Candida albicans fumarate hydratase (FUM12) [A0A1D8PKV4]

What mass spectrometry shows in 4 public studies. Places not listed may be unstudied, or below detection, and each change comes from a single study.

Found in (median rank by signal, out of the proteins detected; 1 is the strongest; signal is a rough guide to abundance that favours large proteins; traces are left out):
cultured cells — rank 290 of 3800 (2 studies, 280 to 300)
bone marrow-derived macrophages (Mus musculus with Candida albicans) — rank 530 of 9300 (1 study)

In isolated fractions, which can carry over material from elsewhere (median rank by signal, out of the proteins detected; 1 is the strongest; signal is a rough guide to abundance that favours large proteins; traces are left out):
cultured cells, mitochondria — rank 51 of 2000 (1 study)